Rattus norvegicus Mybpc1 (Myosin-binding protein C, slow-type)

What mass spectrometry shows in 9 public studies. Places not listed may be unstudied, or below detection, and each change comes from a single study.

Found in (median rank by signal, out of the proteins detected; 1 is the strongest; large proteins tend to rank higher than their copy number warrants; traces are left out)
* plantaris muscle  rank 23 of 1100 (1 study)
* skeletal muscle  rank 80 of 2600 (2 studies, 69 to 90)
* muscle  rank 64 of 1400 (1 study)
* gastrocnemius muscle  rank 36 of 400 (1 study)
* tibialis anterior muscle  rank 78 of 640 (1 study)
* cochlea  rank 190 of 2000 (1 study)
* cerebrospinal fluid  rank 310 of 990 (1 study)

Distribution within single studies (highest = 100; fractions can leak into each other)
* skeletal muscle 100

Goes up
* membrane-enriched fraction of rat L6 myoblast cell line differentiated into myotubes | 3 days of differentiation vs undifferentiated myoblasts | 2-fold (n=3)
* membrane-enriched fraction of rat L6 myoblast cell line differentiated into myotubes | 7-day myotubes vs undifferentiated myoblasts | 5.2-fold (n=3)

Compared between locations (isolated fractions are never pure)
* Rattus norvegicus | skeletal muscle vs heart | quantified only in muscle (n=8, technical repeats)
* Rattus norvegicus | leg muscle vs kidney | 64-fold higher (n=4)